# Homo sapiens ZFYVE19 – Abscission/NoCut checkpoint regulator (entries 1 to 182 of 364)

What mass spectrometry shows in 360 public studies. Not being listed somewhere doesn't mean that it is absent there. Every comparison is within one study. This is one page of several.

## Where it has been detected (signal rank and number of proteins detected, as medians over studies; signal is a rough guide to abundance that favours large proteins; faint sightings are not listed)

- kidney tubules [rank 760 of 5000 (1 study)]
- SEM cells [rank 1300 of 8100 (1 study)]
- BJ-5ta cells [rank 1200 of 6400 (1 study)]
- cultured adipocytes [rank 1200 of 6000 (1 study)]
- renal proximal tubular epithelial cells [rank 1400 of 7500 (1 study)]
- renal proximal tubular epithelial cells (Homo sapiens with BK polyomavirus) [rank 1400 of 7500 (1 study)]
- skeletal muscle fibers [rank 1000 of 3200 (1 study)]
- stem cell-derived islets [rank 1300 of 4700 (1 study)]
- mammary xenograft tumor (Homo sapiens with Mus musculus) [rank 1800 of 8100 (1 study)]
- MFM223 and MDA-MB-231 cells [rank 2000 of 6900 (1 study)]
- motor cortex [rank 1400 of 3000 (1 study)]
- placenta barrier model [rank 2100 of 7000 (1 study)]
- urothelial cells (Homo sapiens with BK polyomavirus) [rank 2200 of 7500 (1 study)]
- honeycomb cyst airway [rank 1500 of 3500 (1 study)]
- urothelial cells [rank 2200 of 7500 (1 study)]
- iPSC-derived retinal pigment epithelium [rank 2200 of 7600 (1 study)]
- BT-20 cells [rank 2300 of 8100 (1 study)]
- LNCaP AI cells [rank 2100 of 6700 (1 study)]
- fibroblastic foci [rank 1400 of 2700 (1 study)]
- NCI-H2030 cells [rank 2000 of 5600 (2 studies, 1300 to 2700)]
- LX-2 cells [rank 2300 of 7300 (2 studies, 1800 to 2700)]
- SK-MEL-2 cells [rank 2200 of 6600 (1 study)]
- monocyte-derived mature dendritic cells [rank 1700 of 3800 (1 study)]
- K029A cells [rank 2300 of 6600 (1 study)]
- SW1463 cells [rank 2800 of 8600 (1 study)]
- OVCAR-8 cells [rank 2400 of 6300 (2 studies, 2200 to 2700)]
- KM12SM cells [rank 2500 of 6700 (1 study)]
- prostate cancer cells [rank 2800 of 8400 (2 studies, 2200 to 3400)]
- metastatic pancreatic ductal adenocarcinoma tumor [rank 2600 of 7000 (1 study)]
- breast tumor [rank 2200 of 4900 (1 study)]
- skin fibroblasts [rank 2600 of 6700 (2 studies, 2400 to 2700)]
- substantia nigra [rank 2200 of 5000 (2 studies, 2100 to 2400)]
- thoracic aorta [rank 2700 of 6800 (1 study)]
- AsPC-1 cells [rank 2700 of 6700 (1 study)]
- IMR-90 cells [rank 2800 of 7500 (1 study)]
- jejunal enterocytes [rank 2600 of 6200 (1 study)]
- colon organoids [rank 2900 of 7500 (1 study)]
- breast [rank 2700 of 6600 (2 studies, 1700 to 3700)]
- monocyte-derived mature dendritic cells (Homo sapiens with Human alphaherpesvirus 1) [rank 2100 of 3900 (1 study)]
- colon goblet cells [rank 2800 of 6800 (1 study)]
- Ramos cells [rank 2800 of 6800 (1 study)]
- LPS141 cells [rank 2800 of 6600 (1 study)]
- kidney [rank 2700 of 6400 (1 study)]
- kidney tubular epithelial cells [rank 3300 of 9200 (1 study)]
- HMy2.C1R cells [rank 3000 of 7700 (1 study)]
- HGEK-16 gingival keratinocytes (Homo sapiens with Aggregatibacter actinomycetemcomitans) [rank 2000 of 3300 (1 study)]
- hepatocytes [rank 2200 of 4000 (4 studies, 1800 to 3600)]
- pancreas [rank 2700 of 6200 (1 study)]
- GSC456 glioblastoma stem cells [rank 2900 of 7000 (1 study)]
- primary hepatocytes [rank 2600 of 5400 (2 studies, 2100 to 3100)]
- lung tumor [rank 2900 of 6800 (2 studies, 2600 to 3200)]
- pancreatic cancer cell lines [rank 2100 of 3500 (1 study)]
- hESC-derived organoids [rank 3000 of 7200 (1 study)]
- cervical squamous cell carcinoma cells [rank 2800 of 6300 (1 study)]
- luminal progenitor cells [rank 2700 of 5800 (1 study)]
- iPSC-derived microglia [rank 2900 of 6500 (1 study)]
- HaCaT cells (Homo sapiens with Human alphaherpesvirus 1) [rank 2900 of 6600 (1 study)]
- liver [rank 2600 of 5000 (6 studies, 1200 to 3200)]
- GP2d cells [rank 2900 of 6200 (1 study)]
- MM.1S cells [rank 3000 of 6800 (5 studies, 2200 to 4000)]
- T47D cells [rank 2800 of 5900 (3 studies, 2500 to 3200)]
- RKO cells [rank 3100 of 7300 (3 studies, 2700 to 4500)]
- OKF6/TERT1 cells [rank 2400 of 4100 (1 study)]
- fibroblasts (Homo sapiens with Murine respirovirus) [rank 3200 of 7300 (1 study)]
- HaCaT cells [rank 3400 of 8400 (3 studies, 2800 to 4800)]
- BT-474 cells [rank 3300 of 8000 (2 studies, 2700 to 3900)]
- glioblastoma [rank 3400 of 8300 (2 studies, 3200 to 3700)]
- lymphoma cell lines [rank 3600 of 9100 (1 study)]
- dermal fibroblasts [rank 3000 of 6100 (2 studies, 2400 to 3600)]
- trophectoderm-like cells [rank 3500 of 8600 (1 study)]
- KBM-7 cells [rank 3300 of 7500 (1 study)]
- ovarian tumor [rank 3500 of 8100 (2 studies, 3300 to 3600)]
- U937 cells [rank 3100 of 6400 (3 studies, 1300 to 3800)]
- soleus muscle [rank 2900 of 5800 (1 study)]
- colorectal adenoma [rank 2800 of 5200 (2 studies, 2700 to 2900)]
- fibroblasts [rank 3000 of 6000 (2 studies, 2700 to 3300)]
- VL-17A cells [rank 3000 of 6100 (1 study)]
- HT-29 cells [rank 3600 of 8300 (4 studies, 2300 to 4000)]
- left ventricle [rank 3100 of 6200 (3 studies, 2800 to 4200)]
- HGEK-16 gingival keratinocytes (Homo sapiens with Aggregatibacter aphrophilus) [rank 2300 of 3300 (1 study)]
- U2OS cells [rank 3500 of 7600 (7 studies, 2500 to 5100)]
- lung endothelial cells [rank 3700 of 8500 (1 study)]
- SW620 cells [rank 3400 of 7300 (2 studies, 2600 to 4200)]
- iPSC-derived midbrain dopaminergic neurons [rank 3300 of 6800 (2 studies, 3000 to 3600)]
- germinal vesicle oocytes [rank 3100 of 6000 (1 study)]
- pancreatic stroma [rank 2900 of 5300 (1 study)]
- ovarian clear cell carcinoma cells [rank 3200 of 6100 (1 study)]
- T24 cells [rank 3600 of 7700 (2 studies, 3400 to 3700)]
- OCI-AML3 cells [rank 2700 of 4300 (1 study)]
- brain organoids (Homo sapiens with Oropouche virus) [rank 2900 of 5200 (1 study)]
- melanoma [rank 3500 of 7400 (2 studies, 3000 to 4000)]
- PNT1A cells [rank 3000 of 5300 (1 study)]
- KM12C cells [rank 3400 of 6800 (1 study)]
- mammary epithelial and breast cancer cell lines [rank 2700 of 4300 (1 study)]
- EBC-1 cells [rank 3500 of 7100 (1 study)]
- A549-hACE2 cells (Homo sapiens with Severe acute respiratory syndrome coronavirus 2) [rank 3400 of 6700 (1 study)]
- low-grade serous ovarian carcinoma cell lines [rank 3100 of 5500 (1 study)]
- MCF10A cells [rank 3800 of 8300 (2 studies, 3700 to 3900)]
- A549-hACE2 cells [rank 3400 of 6700 (1 study)]
- ERα-CALUX cells [rank 2900 of 4700 (1 study)]
- MIA PaCa-2 cells [rank 3600 of 7400 (2 studies, 3200 to 4100)]
- LS1034 cells [rank 3700 of 7900 (1 study)]
- fibroblasts (Homo sapiens with human cytomegalovirus) [rank 3400 of 6600 (1 study)]
- DLD-1 cells [rank 4100 of 9300 (2 studies, 3900 to 4200)]
- A375 cells [rank 3700 of 7400 (4 studies, 2000 to 5300)]
- umbilical vein endothelial cells [rank 3200 of 5600 (2 studies)]
- MDA-MB-231 cells [rank 3700 of 7700 (7 studies, 2800 to 4500)]
- cerebral organoids [rank 3500 of 6800 (2 studies, 2400 to 4700)]
- NALM-6 cells [rank 3900 of 8100 (1 study)]
- OPM-2 cells [rank 3900 of 8100 (1 study)]
- CD8+ CAR-T cells [rank 3400 of 6400 (1 study)]
- MCF-7 cells [rank 3700 of 7600 (10 studies, middle half 3300 to 4600)]
- 22Rv1 cells [rank 3200 of 5600 (4 studies, 600 to 4500)]
- liver endothelial cells [rank 4000 of 8400 (1 study)]
- U1 cells (Homo sapiens with Human immunodeficiency virus 1) [rank 3500 of 6400 (1 study)]
- blood outgrowth endothelial cells [rank 3900 of 8300 (1 study)]
- Jurkat cells [rank 3800 of 7500 (7 studies, 2900 to 4800)]
- colorectal tumor [rank 3900 of 8000 (2 studies, 3600 to 4200)]
- brain endothelial cells [rank 4000 of 8500 (1 study)]
- iPSC-derived macrophages [rank 4100 of 9100 (1 study)]
- granulosa cells [rank 3300 of 5700 (1 study)]
- bronchial epithelial cells [rank 3200 of 5500 (1 study)]
- PC-3 cells [rank 3600 of 6900 (5 studies, 1200 to 3900)]
- pericytes (Homo sapiens with Severe acute respiratory syndrome coronavirus 2) [rank 3500 of 6500 (1 study)]
- lung [rank 4300 of 9800 (2 studies, 4200 to 4400)]
- interventricular septum [rank 3200 of 5400 (1 study)]
- tumor [rank 3500 of 6200 (1 study)]
- THP-1 macrophages [rank 3300 of 5600 (1 study)]
- prostate cancer organoids [rank 3700 of 7100 (1 study)]
- K562 cells [rank 3700 of 6900 (13 studies, middle half 2200 to 4100)]
- Hep3B2.1-7 cells [rank 3600 of 6600 (1 study)]
- SH-SY5Y cells [rank 4100 of 8600 (8 studies, middle half 3900 to 4700)]
- HFFF-TERT fibroblasts (Homo sapiens with human cytomegalovirus) [rank 3800 of 7300 (1 study)]
- A2780 cells [rank 3900 of 7600 (2 studies, 2500 to 5300)]
- HUVEC [rank 4200 of 8900 (2 studies, 4100 to 4300)]
- pericytes (Homo sapiens with Human immunodeficiency virus 1 with Severe acute respiratory syndrome coronavirus 2) [rank 3600 of 6500 (1 study)]
- entorhinal cortex [rank 3100 of 4800 (1 study)]
- keratinocytes [rank 2900 of 4300 (1 study)]
- jejunal mucosa [rank 3600 of 6400 (1 study)]
- midbrain organoids [rank 3600 of 6300 (1 study)]
- Mast97 cells [rank 4200 of 8700 (1 study)]
- bone marrow mesenchymal stem cells [rank 3300 of 5500 (2 studies, 2500 to 4200)]
- cancer cell lines [rank 3900 of 7300 (1 study)]
- iPSC-derived midbrain progenitor cells [rank 3700 of 6700 (1 study)]
- A549 cells [rank 3800 of 6900 (11 studies, middle half 3700 to 4200)]
- kidney endothelial cells [rank 4200 of 8500 (1 study)]
- MOLT-4 cells [rank 3200 of 5000 (1 study)]
- aortic endothelial cells [rank 4200 of 8600 (1 study)]
- induced pluripotent stem cells [rank 4100 of 8000 (5 studies, 1600 to 5500)]
- Ishikawa cells [rank 3800 of 6800 (1 study)]
- jejunal enteroids [rank 3800 of 6700 (1 study)]
- bronchial epithelial cells (Homo sapiens with Severe acute respiratory syndrome-related coronavirus) [rank 3400 of 5400 (1 study)]
- cardiac endothelial cells [rank 4200 of 8400 (1 study)]
- induced neurons [rank 4100 of 8000 (2 studies, 2700 to 5500)]
- endothelial colony forming cells [rank 4200 of 8300 (1 study)]
- HAP1 cells [rank 3900 of 7100 (8 studies, middle half 3900 to 4000)]
- A1847 cells [rank 3100 of 4400 (1 study)]
- bronchial epithelial cells (Homo sapiens with Severe acute respiratory syndrome coronavirus 2) [rank 3400 of 5400 (1 study)]
- choroid plexus organoids [rank 3700 of 6300 (1 study)]
- SK-N-SH cells (Homo sapiens with Severe acute respiratory syndrome coronavirus 2) [rank 3200 of 4600 (1 study)]
- prefrontal cortex [rank 4300 of 8500 (1 study)]
- A-498 cells [rank 4000 of 7400 (1 study)]
- PANC-1 cells [rank 4100 of 7800 (3 studies, 3700 to 4100)]
- SNU-423 cells [rank 3800 of 6600 (1 study)]
- MCF7 and T47D cells [rank 4000 of 7400 (1 study)]
- RC-K8 cells [rank 4100 of 7800 (1 study)]
- intestinal organoid monolayers (Homo sapiens with microbial community) [rank 3800 of 6300 (1 study)]
- patient-derived tumoroids [rank 3900 of 6600 (1 study)]
- Capan-2 cells [rank 3300 of 4900 (1 study)]
- hTERT RPE-1 cells [rank 4200 of 7800 (2 studies, 3900 to 4500)]
- iPSC-derived astrocytes (Homo sapiens with JC polyomavirus) [rank 4100 of 7600 (1 study)]
- MAST109 cells [rank 4400 of 8700 (1 study)]
- A549-ACE2 cells (Homo sapiens with Severe acute respiratory syndrome coronavirus 2) [rank 3700 of 6000 (2 studies, 3600 to 3800)]
- neurons [rank 3600 of 5800 (1 study)]
- transplanted colon organoids [rank 3900 of 6700 (1 study)]
- iPSC-derived neuronal cells [rank 4200 of 7600 (1 study)]
- A549-ACE2 cells [rank 3800 of 6000 (2 studies, 3500 to 4000)]
- double-positive cells [rank 3700 of 5800 (1 study)]
- OV81.2 cells [rank 4100 of 7200 (1 study)]
- SK-MEL-147 cells [rank 4300 of 8000 (1 study)]
- SW480 cells [rank 4200 of 7400 (6 studies, 1800 to 5000)]
- SUM159PT cells [rank 3900 of 6400 (1 study)]